**SORT1 (Sortilin) in Canis lupus**

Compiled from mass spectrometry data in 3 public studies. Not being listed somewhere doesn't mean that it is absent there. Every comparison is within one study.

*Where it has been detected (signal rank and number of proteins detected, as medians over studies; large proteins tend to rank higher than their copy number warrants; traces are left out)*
endothelial colony-forming cells: rank 5000 of 7200 (1 study)

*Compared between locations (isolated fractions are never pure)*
SEC fraction 3 vs SEC fraction 5 [pooled cerebrospinal fluid from dogs]: 10× lower (n=3)
duodenum vs stomach [gastrointestinal mucus from dogs]: quantified only in Stomach (n=2)